Eukaryotic translation initiation factor 5B (FUN12), Candida albicans

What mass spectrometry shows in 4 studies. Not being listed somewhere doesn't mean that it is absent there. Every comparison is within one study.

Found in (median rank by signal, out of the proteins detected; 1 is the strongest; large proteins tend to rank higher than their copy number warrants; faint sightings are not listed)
  cultured cells  #450 of 3800 (2 studies, 440 to 450)
  bone marrow-derived macrophages (Mus musculus with Candida albicans)  #1900 of 9300 (1 study)

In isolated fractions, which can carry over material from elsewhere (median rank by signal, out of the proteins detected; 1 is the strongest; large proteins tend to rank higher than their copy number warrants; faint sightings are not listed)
  cultured cells, mitochondria  #460 of 2000 (1 study)

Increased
  Spider medium vs YNB minimal medium [Candida albicans SC5314 cells]: 1.5x (n=4)